## Haloacid dehalogenase-like hydrolase domain-containing protein 2 (HDHD2), Bos taurus

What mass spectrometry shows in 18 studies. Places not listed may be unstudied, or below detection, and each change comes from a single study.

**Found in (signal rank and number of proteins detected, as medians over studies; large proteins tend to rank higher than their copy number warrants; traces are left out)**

- myoblasts — no. 640 of 4800 (1 study)
- vitreous humor — no. 340 of 1200 (1 study)
- submandibular gland — no. 610 of 3100 (1 study)
- cerebral cortex — no. 460 of 1200 (1 study)
- skeletal muscle — no. 420 of 940 (1 study)
- anterior pituitary — no. 900 of 3800 (1 study)
- kidney — no. 1300 of 5200 (1 study)
- liver — no. 500 of 720 (1 study)
- sperm — no. 810 of 1700 (3 studies, 510 to 1200)
- arcuate nucleus — no. 1400 of 4300 (1 study)
- soft palate epithelial cells (Bos taurus with Foot-and-mouth disease virus) — no. 1100 of 2400 (1 study)
- testis — no. 1700 of 4400 (1 study)
- granulosa cells — no. 2000 of 4100 (1 study)
- rumen epithelium — no. 1800 of 3000 (1 study)
- MDBK cells — no. 2100 of 3100 (1 study)
- MDBK cells (Bos taurus with Caprine alphaherpesvirus 1) — no. 2200 of 3100 (1 study)

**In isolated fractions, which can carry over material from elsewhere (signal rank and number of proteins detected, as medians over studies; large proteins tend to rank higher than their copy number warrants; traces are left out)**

- vitreous humor, extracellular vesicles — no. 260 of 970 (1 study)

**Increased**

- pregnancy month >7 vs month 1-2 — corpus luteum of German Fleckvieh dairy cows — 1.7-fold (n=8)